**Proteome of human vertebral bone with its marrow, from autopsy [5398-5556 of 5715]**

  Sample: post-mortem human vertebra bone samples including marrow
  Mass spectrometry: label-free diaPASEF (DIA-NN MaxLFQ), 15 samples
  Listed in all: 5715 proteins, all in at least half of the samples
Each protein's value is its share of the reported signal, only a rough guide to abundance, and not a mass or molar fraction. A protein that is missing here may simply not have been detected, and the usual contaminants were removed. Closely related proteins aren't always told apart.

{"rank": 5398, "gene": "UTP14A", "protein": "U3 small nucleolar RNA-associated protein 14 homolog A", "abundance (ppm)": 6.9, "found_in": "12/15"}
{"rank": 5399, "gene": "LRRC41", "protein": "Leucine-rich repeat-containing protein 41", "abundance (ppm)": 6.8, "found_in": "10/15"}
{"rank": 5400, "gene": "NDUFA11", "protein": "NADH dehydrogenase [ubiquinone] 1 alpha subcomplex subunit 11", "abundance (ppm)": 6.8, "found_in": "10/15"}
{"rank": 5401, "gene": "APOBEC3G", "protein": "DNA dC->dU-editing enzyme APOBEC-3G", "abundance (ppm)": 6.8, "found_in": "9/15"}
{"rank": 5402, "gene": "CENPK", "protein": "Centromere protein K", "abundance (ppm)": 6.8, "found_in": "10/15"}
{"rank": 5403, "gene": "MED28", "protein": "Mediator of RNA polymerase II transcription subunit 28", "abundance (ppm)": 6.8, "found_in": "9/15"}
{"rank": 5404, "gene": "FMO3", "protein": "Flavin-containing monooxygenase 3", "abundance (ppm)": 6.8, "found_in": "8/15"}
{"rank": 5405, "gene": "SMIM7", "protein": "Small integral membrane protein 7", "abundance (ppm)": 6.8, "found_in": "9/15"}
{"rank": 5406, "gene": "CHMP2B", "protein": "Charged multivesicular body protein 2b", "abundance (ppm)": 6.7, "found_in": "15/15"}
{"rank": 5407, "gene": "CETN3", "protein": "Centrin-3", "abundance (ppm)": 6.7, "found_in": "14/15"}
{"rank": 5408, "gene": "PRPF18", "protein": "Pre-mRNA-splicing factor 18", "abundance (ppm)": 6.7, "found_in": "12/15"}
{"rank": 5409, "gene": "TMED8", "protein": "Protein TMED8", "abundance (ppm)": 6.7, "found_in": "12/15"}
{"rank": 5410, "gene": "HPS5", "protein": "BLOC-2 complex member HPS5", "abundance (ppm)": 6.7, "found_in": "12/15"}
{"rank": 5411, "gene": "RSBN1", "protein": "Lysine-specific demethylase 9", "abundance (ppm)": 6.6, "found_in": "12/15"}
{"rank": 5412, "gene": "TRIM56", "protein": "E3 ubiquitin-protein ligase TRIM56", "abundance (ppm)": 6.6, "found_in": "14/15"}
{"rank": 5413, "gene": "CLIC6", "protein": "Chloride intracellular channel protein 6", "abundance (ppm)": 6.6, "found_in": "8/15"}
{"rank": 5414, "gene": "LONP2", "protein": "Lon protease homolog 2, peroxisomal", "abundance (ppm)": 6.6, "found_in": "11/15"}
{"rank": 5415, "gene": "EMG1", "protein": "Ribosomal RNA small subunit methyltransferase NEP1", "abundance (ppm)": 6.6, "found_in": "13/15"}
{"rank": 5416, "gene": "FADS2", "protein": "Acyl-CoA 6-desaturase", "abundance (ppm)": 6.6, "found_in": "10/15"}
{"rank": 5417, "gene": "GFM2", "protein": "Ribosome-releasing factor 2, mitochondrial", "abundance (ppm)": 6.6, "found_in": "10/15"}
{"rank": 5418, "gene": "KCTD18", "protein": "BTB/POZ domain-containing protein KCTD18", "abundance (ppm)": 6.6, "found_in": "12/15"}
{"rank": 5419, "gene": "ATP7A", "protein": "Copper-transporting ATPase 1", "abundance (ppm)": 6.6, "found_in": "12/15"}
{"rank": 5420, "gene": "ZBED1", "protein": "E3 SUMO-protein ligase ZBED1", "abundance (ppm)": 6.6, "found_in": "13/15"}
{"rank": 5421, "gene": "TOR3A", "protein": "Torsin-3A", "abundance (ppm)": 6.6, "found_in": "9/15"}
{"rank": 5422, "gene": "PYCR1", "protein": "Pyrroline-5-carboxylate reductase 1, mitochondrial", "abundance (ppm)": 6.5, "found_in": "10/15"}
{"rank": 5423, "gene": "NOL7", "protein": "U3 small nucleolar RNA-associated protein NOL7", "abundance (ppm)": 6.5, "found_in": "11/15"}
{"rank": 5424, "gene": "OPLAH", "protein": "5-oxoprolinase", "abundance (ppm)": 6.5, "found_in": "9/15"}
{"rank": 5425, "gene": "HMMR", "protein": "Hyaluronan mediated motility receptor", "abundance (ppm)": 6.5, "found_in": "10/15"}
{"rank": 5426, "gene": "PI4KB", "protein": "Phosphatidylinositol 4-kinase beta", "abundance (ppm)": 6.4, "found_in": "11/15"}
{"rank": 5427, "gene": "EMILIN2", "protein": "EMILIN-2", "abundance (ppm)": 6.4, "found_in": "14/15"}
{"rank": 5428, "gene": "NOL11", "protein": "Nucleolar protein 11", "abundance (ppm)": 6.4, "found_in": "10/15"}
{"rank": 5429, "gene": "CXCR2", "protein": "C-X-C chemokine receptor type 2", "abundance (ppm)": 6.4, "found_in": "15/15"}
{"rank": 5430, "gene": "FLI1", "protein": "Friend leukemia integration 1 transcription factor", "abundance (ppm)": 6.4, "found_in": "8/15"}
{"rank": 5431, "gene": "NSL1", "protein": "Kinetochore-associated protein NSL1 homolog", "abundance (ppm)": 6.4, "found_in": "12/15"}
{"rank": 5432, "gene": "NFKB2", "protein": "Nuclear factor NF-kappa-B p100 subunit", "abundance (ppm)": 6.3, "found_in": "8/15"}
{"rank": 5433, "gene": "GET1", "protein": "Guided entry of tail-anchored proteins factor 1", "abundance (ppm)": 6.3, "found_in": "8/15"}
{"rank": 5434, "gene": "RSF1", "protein": "Remodeling and spacing factor 1", "abundance (ppm)": 6.3, "found_in": "12/15"}
{"rank": 5435, "gene": "SEPTIN10", "protein": "Septin-10", "abundance (ppm)": 6.3, "found_in": "10/15"}
{"rank": 5436, "gene": "DENND4B", "protein": "DENN domain-containing protein 4B", "abundance (ppm)": 6.3, "found_in": "9/15"}
{"rank": 5437, "gene": "COIL", "protein": "Coilin", "abundance (ppm)": 6.3, "found_in": "12/15"}
{"rank": 5438, "gene": "CRTAC1", "protein": "Cartilage acidic protein 1", "abundance (ppm)": 6.3, "found_in": "8/15"}
{"rank": 5439, "gene": "DGCR8", "protein": "Microprocessor complex subunit DGCR8", "abundance (ppm)": 6.3, "found_in": "11/15"}
{"rank": 5440, "gene": "PI4K2B", "protein": "Phosphatidylinositol 4-kinase type 2-beta", "abundance (ppm)": 6.3, "found_in": "14/15"}
{"rank": 5441, "gene": "SLC25A21", "protein": "Mitochondrial 2-oxodicarboxylate carrier", "abundance (ppm)": 6.3, "found_in": "14/15"}
{"rank": 5442, "gene": "SLC4A2", "protein": "Anion exchange protein 2", "abundance (ppm)": 6.3, "found_in": "11/15"}
{"rank": 5443, "gene": "MEFV", "protein": "Pyrin", "abundance (ppm)": 6.2, "found_in": "9/15"}
{"rank": 5444, "gene": "TRPV2", "protein": "Transient receptor potential cation channel subfamily V member 2", "abundance (ppm)": 6.2, "found_in": "13/15"}
{"rank": 5445, "gene": "SIRT7", "protein": "NAD-dependent protein deacetylase sirtuin-7", "abundance (ppm)": 6.2, "found_in": "8/15"}
{"rank": 5446, "gene": "DTD2", "protein": "D-aminoacyl-tRNA deacylase 2", "abundance (ppm)": 6.2, "found_in": "10/15"}
{"rank": 5447, "gene": "TDP2", "protein": "Tyrosyl-DNA phosphodiesterase 2", "abundance (ppm)": 6.2, "found_in": "11/15"}
{"rank": 5448, "gene": "CHCHD1", "protein": "Small ribosomal subunit protein mS37", "abundance (ppm)": 6.2, "found_in": "10/15"}
{"rank": 5449, "gene": "NFAM1", "protein": "NFAT activation molecule 1", "abundance (ppm)": 6.2, "found_in": "8/15"}
{"rank": 5450, "gene": "AP3M2", "protein": "AP-3 complex subunit mu-2", "abundance (ppm)": 6.1, "found_in": "11/15"}
{"rank": 5451, "gene": "CHD1", "protein": "Chromodomain-helicase-DNA-binding protein 1", "abundance (ppm)": 6.1, "found_in": "10/15"}
{"rank": 5452, "gene": "ENPP1", "protein": "Ectonucleotide pyrophosphatase/phosphodiesterase family member 1", "abundance (ppm)": 6.1, "found_in": "10/15"}
{"rank": 5453, "gene": "CCDC97", "protein": "Coiled-coil domain-containing protein 97", "abundance (ppm)": 6.1, "found_in": "11/15"}
{"rank": 5454, "gene": "KIF1B", "protein": "Kinesin-like protein KIF1B", "abundance (ppm)": 6.1, "found_in": "9/15"}
{"rank": 5455, "gene": "SP110", "protein": "Sp110 nuclear body protein", "abundance (ppm)": 6.1, "found_in": "10/15"}
{"rank": 5456, "gene": "SDHC", "protein": "Succinate dehydrogenase cytochrome b560 subunit, mitochondrial", "abundance (ppm)": 6, "found_in": "9/15"}
{"rank": 5457, "gene": "UTP25", "protein": "U3 small nucleolar RNA-associated protein 25 homolog", "abundance (ppm)": 6, "found_in": "11/15"}
{"rank": 5458, "gene": "TBP/TBPL2", "protein": "TATA-box-binding protein", "abundance (ppm)": 6, "found_in": "8/15"}
{"rank": 5459, "gene": "GXYLT1", "protein": "Glucoside xylosyltransferase 1", "abundance (ppm)": 6, "found_in": "15/15"}
{"rank": 5460, "gene": "AKAP7", "protein": "A-kinase anchor protein 7 isoform gamma", "abundance (ppm)": 6, "found_in": "15/15"}
{"rank": 5461, "gene": "CDK19", "protein": "Cyclin-dependent kinase 19", "abundance (ppm)": 6, "found_in": "13/15"}
{"rank": 5462, "gene": "ODF2", "protein": "Outer dense fiber protein 2", "abundance (ppm)": 6, "found_in": "9/15"}
{"rank": 5463, "gene": "BTD", "protein": "Biotinidase", "abundance (ppm)": 6, "found_in": "11/15"}
{"rank": 5464, "gene": "PRF1", "protein": "Perforin-1", "abundance (ppm)": 6, "found_in": "8/15"}
{"rank": 5465, "gene": "ATP9A", "protein": "Probable phospholipid-transporting ATPase IIA", "abundance (ppm)": 5.9, "found_in": "9/15"}
{"rank": 5466, "gene": "ABCC1", "protein": "Multidrug resistance-associated protein 1", "abundance (ppm)": 5.9, "found_in": "15/15"}
{"rank": 5467, "gene": "LTV1", "protein": "Protein LTV1 homolog", "abundance (ppm)": 5.9, "found_in": "9/15"}
{"rank": 5468, "gene": "TCN2", "protein": "Transcobalamin-2", "abundance (ppm)": 5.9, "found_in": "8/15"}
{"rank": 5469, "gene": "ARID3A", "protein": "AT-rich interactive domain-containing protein 3A", "abundance (ppm)": 5.9, "found_in": "10/15"}
{"rank": 5470, "gene": "FXR2", "protein": "RNA-binding protein FXR2", "abundance (ppm)": 5.9, "found_in": "13/15"}
{"rank": 5471, "gene": "IGLV3-9/IGLV3-21", "protein": "Immunoglobulin lambda variable 3-9", "abundance (ppm)": 5.9, "found_in": "13/15"}
{"rank": 5472, "gene": "TMEM120A", "protein": "Transmembrane protein 120A", "abundance (ppm)": 5.9, "found_in": "12/15"}
{"rank": 5473, "gene": "CFAP298", "protein": "Cilia- and flagella-associated protein 298", "abundance (ppm)": 5.9, "found_in": "10/15"}
{"rank": 5474, "gene": "C8orf82", "protein": "UPF0598 protein C8orf82", "abundance (ppm)": 5.9, "found_in": "13/15"}
{"rank": 5475, "gene": "CYHR1", "protein": "Cysteine and histidine-rich protein 1", "abundance (ppm)": 5.9, "found_in": "10/15"}
{"rank": 5476, "gene": "ATG4A", "protein": "Cysteine protease ATG4A", "abundance (ppm)": 5.8, "found_in": "9/15"}
{"rank": 5477, "gene": "TPBG", "protein": "Trophoblast glycoprotein", "abundance (ppm)": 5.8, "found_in": "13/15"}
{"rank": 5478, "gene": "ABCA13", "protein": "ATP-binding cassette sub-family A member 13", "abundance (ppm)": 5.8, "found_in": "13/15"}
{"rank": 5479, "gene": "APOBEC3B", "protein": "DNA dC->dU-editing enzyme APOBEC-3B", "abundance (ppm)": 5.8, "found_in": "8/15"}
{"rank": 5480, "gene": "COQ7", "protein": "NADPH-dependent 3-demethoxyubiquinone 3-hydroxylase, mitochondrial", "abundance (ppm)": 5.8, "found_in": "15/15"}
{"rank": 5481, "gene": "UTP18", "protein": "U3 small nucleolar RNA-associated protein 18 homolog", "abundance (ppm)": 5.8, "found_in": "10/15"}
{"rank": 5482, "gene": "PVR", "protein": "Poliovirus receptor", "abundance (ppm)": 5.7, "found_in": "8/15"}
{"rank": 5483, "gene": "ZNF326", "protein": "DBIRD complex subunit ZNF326", "abundance (ppm)": 5.7, "found_in": "12/15"}
{"rank": 5484, "gene": "EXOC6B", "protein": "Exocyst complex component 6B", "abundance (ppm)": 5.7, "found_in": "13/15"}
{"rank": 5485, "gene": "CYB5R2", "protein": "NADH-cytochrome b5 reductase 2", "abundance (ppm)": 5.7, "found_in": "10/15"}
{"rank": 5486, "gene": "INTS9", "protein": "Integrator complex subunit 9", "abundance (ppm)": 5.7, "found_in": "11/15"}
{"rank": 5487, "gene": "IL4I1", "protein": "L-amino-acid oxidase", "abundance (ppm)": 5.7, "found_in": "10/15"}
{"rank": 5488, "gene": "NUF2", "protein": "Kinetochore protein Nuf2", "abundance (ppm)": 5.6, "found_in": "13/15"}
{"rank": 5489, "gene": "APOC2", "protein": "Apolipoprotein C-II", "abundance (ppm)": 5.6, "found_in": "9/15"}
{"rank": 5490, "gene": "GSDME", "protein": "Gasdermin-E", "abundance (ppm)": 5.6, "found_in": "12/15"}
{"rank": 5491, "gene": "ACBD5", "protein": "Acyl-CoA-binding domain-containing protein 5", "abundance (ppm)": 5.6, "found_in": "9/15"}
{"rank": 5492, "gene": "IMP3", "protein": "U3 small nucleolar ribonucleoprotein protein IMP3", "abundance (ppm)": 5.6, "found_in": "9/15"}
{"rank": 5493, "gene": "MST1", "protein": "Hepatocyte growth factor-like protein", "abundance (ppm)": 5.6, "found_in": "10/15"}
{"rank": 5494, "gene": "MICALL1", "protein": "MICAL-like protein 1", "abundance (ppm)": 5.6, "found_in": "12/15"}
{"rank": 5495, "gene": "PKP2", "protein": "Plakophilin-2", "abundance (ppm)": 5.5, "found_in": "14/15"}
{"rank": 5496, "gene": "MCM3AP", "protein": "Germinal-center associated nuclear protein", "abundance (ppm)": 5.5, "found_in": "8/15"}
{"rank": 5497, "gene": "OSBPL5", "protein": "Oxysterol-binding protein-related protein 5", "abundance (ppm)": 5.5, "found_in": "11/15"}
{"rank": 5498, "gene": "NOL6", "protein": "Nucleolar protein 6", "abundance (ppm)": 5.5, "found_in": "9/15"}
{"rank": 5499, "gene": "LRRC14", "protein": "Leucine-rich repeat-containing protein 14", "abundance (ppm)": 5.5, "found_in": "13/15"}
{"rank": 5500, "gene": "MCUR1", "protein": "Mitochondrial calcium uniporter regulator 1", "abundance (ppm)": 5.5, "found_in": "10/15"}
{"rank": 5501, "gene": "SCAMP3", "protein": "Secretory carrier-associated membrane protein 3", "abundance (ppm)": 5.5, "found_in": "8/15"}
{"rank": 5502, "gene": "PTPRG", "protein": "Receptor-type tyrosine-protein phosphatase gamma", "abundance (ppm)": 5.5, "found_in": "11/15"}
{"rank": 5503, "gene": "FAAH", "protein": "Fatty-acid amide hydrolase 1", "abundance (ppm)": 5.5, "found_in": "14/15"}
{"rank": 5504, "gene": "SMYD5", "protein": "Protein-lysine N-trimethyltransferase SMYD5", "abundance (ppm)": 5.4, "found_in": "11/15"}
{"rank": 5505, "gene": "TRMT61A", "protein": "tRNA (adenine(58)-N(1))-methyltransferase catalytic subunit TRMT61A", "abundance (ppm)": 5.4, "found_in": "9/15"}
{"rank": 5506, "gene": "ZNF451", "protein": "E3 SUMO-protein ligase ZNF451", "abundance (ppm)": 5.4, "found_in": "9/15"}
{"rank": 5507, "gene": "MLH1", "protein": "DNA mismatch repair protein Mlh1", "abundance (ppm)": 5.4, "found_in": "8/15"}
{"rank": 5508, "gene": "RRAS2", "protein": "Ras-related protein R-Ras2", "abundance (ppm)": 5.4, "found_in": "9/15"}
{"rank": 5509, "gene": "TPST2", "protein": "Protein-tyrosine sulfotransferase 2", "abundance (ppm)": 5.4, "found_in": "9/15"}
{"rank": 5510, "gene": "POLR1A", "protein": "DNA-directed RNA polymerase I subunit RPA1", "abundance (ppm)": 5.4, "found_in": "10/15"}
{"rank": 5511, "gene": "CERS5", "protein": "Ceramide synthase 5", "abundance (ppm)": 5.4, "found_in": "10/15"}
{"rank": 5512, "gene": "SAP130", "protein": "Histone deacetylase complex subunit SAP130", "abundance (ppm)": 5.4, "found_in": "13/15"}
{"rank": 5513, "gene": "STK3", "protein": "Serine/threonine-protein kinase 3", "abundance (ppm)": 5.4, "found_in": "10/15"}
{"rank": 5514, "gene": "TRIP11", "protein": "Thyroid receptor-interacting protein 11", "abundance (ppm)": 5.3, "found_in": "11/15"}
{"rank": 5515, "gene": "DCP1A", "protein": "mRNA-decapping enzyme 1A", "abundance (ppm)": 5.3, "found_in": "13/15"}
{"rank": 5516, "gene": "IGHMBP2", "protein": "DNA-binding protein SMUBP-2", "abundance (ppm)": 5.3, "found_in": "9/15"}
{"rank": 5517, "gene": "IP6K1", "protein": "Inositol hexakisphosphate kinase 1", "abundance (ppm)": 5.3, "found_in": "9/15"}
{"rank": 5518, "gene": "SDHAF2", "protein": "Succinate dehydrogenase assembly factor 2, mitochondrial", "abundance (ppm)": 5.3, "found_in": "8/15"}
{"rank": 5519, "gene": "MSI2", "protein": "RNA-binding protein Musashi homolog 2", "abundance (ppm)": 5.3, "found_in": "14/15"}
{"rank": 5520, "gene": "OTUD7B", "protein": "OTU domain-containing protein 7B", "abundance (ppm)": 5.3, "found_in": "10/15"}
{"rank": 5521, "gene": "FARP1", "protein": "FERM, ARHGEF and pleckstrin domain-containing protein 1", "abundance (ppm)": 5.2, "found_in": "11/15"}
{"rank": 5522, "gene": "ATRN", "protein": "Attractin", "abundance (ppm)": 5.2, "found_in": "10/15"}
{"rank": 5523, "gene": "CDS2", "protein": "Phosphatidate cytidylyltransferase 2", "abundance (ppm)": 5.2, "found_in": "11/15"}
{"rank": 5524, "gene": "RRAGA", "protein": "Ras-related GTP-binding protein A", "abundance (ppm)": 5.2, "found_in": "10/15"}
{"rank": 5525, "gene": "COMTD1", "protein": "Catechol O-methyltransferase domain-containing protein 1", "abundance (ppm)": 5.2, "found_in": "13/15"}
{"rank": 5526, "gene": "FAM98A", "protein": "Protein FAM98A", "abundance (ppm)": 5.2, "found_in": "10/15"}
{"rank": 5527, "gene": "VPS37B", "protein": "Vacuolar protein sorting-associated protein 37B", "abundance (ppm)": 5.2, "found_in": "14/15"}
{"rank": 5528, "gene": "CD99", "protein": "CD99 antigen", "abundance (ppm)": 5.2, "found_in": "9/15"}
{"rank": 5529, "gene": "SFXN2", "protein": "Sideroflexin-2", "abundance (ppm)": 5.1, "found_in": "10/15"}
{"rank": 5530, "gene": "MAP1B", "protein": "Microtubule-associated protein 1B", "abundance (ppm)": 5.1, "found_in": "8/15"}
{"rank": 5531, "gene": "SMC6", "protein": "Structural maintenance of chromosomes protein 6", "abundance (ppm)": 5.1, "found_in": "12/15"}
{"rank": 5532, "gene": "PXDN", "protein": "Peroxidasin homolog", "abundance (ppm)": 5.1, "found_in": "8/15"}
{"rank": 5533, "gene": "MVK", "protein": "Mevalonate kinase", "abundance (ppm)": 5.1, "found_in": "13/15"}
{"rank": 5534, "gene": "TTC19", "protein": "Tetratricopeptide repeat protein 19, mitochondrial", "abundance (ppm)": 5.1, "found_in": "10/15"}
{"rank": 5535, "gene": "CALB2", "protein": "Calretinin", "abundance (ppm)": 5.1, "found_in": "12/15"}
{"rank": 5536, "gene": "MAN2A2", "protein": "Alpha-mannosidase 2x", "abundance (ppm)": 5, "found_in": "8/15"}
{"rank": 5537, "gene": "MEF2D", "protein": "Myocyte-specific enhancer factor 2D", "abundance (ppm)": 5, "found_in": "9/15"}
{"rank": 5538, "gene": "B3GLCT", "protein": "Beta-1,3-glucosyltransferase", "abundance (ppm)": 5, "found_in": "11/15"}
{"rank": 5539, "gene": "POLR3A", "protein": "DNA-directed RNA polymerase III subunit RPC1", "abundance (ppm)": 5, "found_in": "9/15"}
{"rank": 5540, "gene": "PODXL", "protein": "Podocalyxin", "abundance (ppm)": 5, "found_in": "10/15"}
{"rank": 5541, "gene": "TMEM87A", "protein": "Transmembrane protein 87A", "abundance (ppm)": 5, "found_in": "11/15"}
{"rank": 5542, "gene": "ANKLE1", "protein": "Ankyrin repeat and LEM domain-containing protein 1", "abundance (ppm)": 4.9, "found_in": "9/15"}
{"rank": 5543, "gene": "ATAD5", "protein": "ATPase family AAA domain-containing protein 5", "abundance (ppm)": 4.9, "found_in": "11/15"}
{"rank": 5544, "gene": "GAS6", "protein": "Growth arrest-specific protein 6", "abundance (ppm)": 4.9, "found_in": "10/15"}
{"rank": 5545, "gene": "ZCCHC17", "protein": "Zinc finger CCHC domain-containing protein 17", "abundance (ppm)": 4.9, "found_in": "8/15"}
{"rank": 5546, "gene": "NUDCD3", "protein": "NudC domain-containing protein 3", "abundance (ppm)": 4.9, "found_in": "8/15"}
{"rank": 5547, "gene": "NEXN", "protein": "Nexilin", "abundance (ppm)": 4.9, "found_in": "11/15"}
{"rank": 5548, "gene": "CSTF2/CSTF2T", "protein": "Cleavage stimulation factor subunit 2", "abundance (ppm)": 4.9, "found_in": "9/15"}
{"rank": 5549, "gene": "TXNDC15", "protein": "Thioredoxin domain-containing protein 15", "abundance (ppm)": 4.9, "found_in": "11/15"}
{"rank": 5550, "gene": "INHBE", "protein": "Inhibin beta E chain", "abundance (ppm)": 4.9, "found_in": "8/15"}
{"rank": 5551, "gene": "SMG8", "protein": "Nonsense-mediated mRNA decay factor SMG8", "abundance (ppm)": 4.8, "found_in": "8/15"}
{"rank": 5552, "gene": "TP53I11", "protein": "Tumor protein p53-inducible protein 11", "abundance (ppm)": 4.8, "found_in": "9/15"}
{"rank": 5553, "gene": "POLR2M", "protein": "DNA-directed RNA polymerase II subunit GRINL1A", "abundance (ppm)": 4.8, "found_in": "9/15"}
{"rank": 5554, "gene": "LYRM7", "protein": "Complex III assembly factor LYRM7", "abundance (ppm)": 4.8, "found_in": "11/15"}
{"rank": 5555, "gene": "CHCHD6", "protein": "MICOS complex subunit MIC25", "abundance (ppm)": 4.8, "found_in": "8/15"}
{"rank": 5556, "gene": "ATG101", "protein": "Autophagy-related protein 101", "abundance (ppm)": 4.8, "found_in": "9/15"}